# Mus musculus Guca1b (Guanylyl cyclase-activating protein 2)

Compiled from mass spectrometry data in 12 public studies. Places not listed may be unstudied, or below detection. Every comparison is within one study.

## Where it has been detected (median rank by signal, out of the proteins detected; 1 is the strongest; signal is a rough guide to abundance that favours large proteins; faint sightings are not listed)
retina: no. 1200 of 4600 (8 studies, middle half 970 to 1400)
rod photoreceptors: no. 590 of 1100 (1 study)
neural retina: no. 1800 of 6200 (2 studies, 1100 to 2400)

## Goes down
AdipoR1 knockout vs wild type, in neural retina of mice: quantified only in WT retina (n=6)

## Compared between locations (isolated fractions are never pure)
outer nuclear layer vs photoreceptor segments, in control mice, in Mus musculus: 3.5× lower (n=6)